**TIM50, Mitochondrial import inner membrane translocase subunit TIM50, Arabidopsis thaliana**

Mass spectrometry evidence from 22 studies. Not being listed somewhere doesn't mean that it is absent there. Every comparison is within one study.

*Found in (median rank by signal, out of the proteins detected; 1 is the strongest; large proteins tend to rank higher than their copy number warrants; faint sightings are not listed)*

- cell suspension culture | rank 960 of 4800 (1 study)
- mature pollen | rank 980 of 3700 (1 study)
- leaf | rank 1900 of 4300 (1 study)
- seedling | rank 1900 of 4400 (6 studies, 1500 to 2700)
- root | rank 2400 of 6600 (5 studies, 1700 to 4500)
- cultured cells | rank 1800 of 3500 (3 studies, 1100 to 2600)
- whole plant | rank 2500 of 6500 (3 studies, 2000 to 3100)
- seed | rank 3000 of 7800 (1 study)

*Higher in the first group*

- imbibed (48 h) vs after-ripened seeds, monosomal fraction [seeds of Arabidopsis thaliana accession Cvi-0]: 4.9× (n=3)
- 150 mM NaCl for 2 days vs untreated, in Col-0 [seedlings of Arabidopsis thaliana Col-0]: 2.1× (n=3)
- lon1-1 mutant vs wild type Col-0 [8-day-old dark-grown seedlings of Arabidopsis thaliana]: 1.9× (n=3)

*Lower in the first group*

- carbon starvation vs control with carbon, in atg5 knockout [Arabidopsis thaliana plants]: 1.5× (n=4)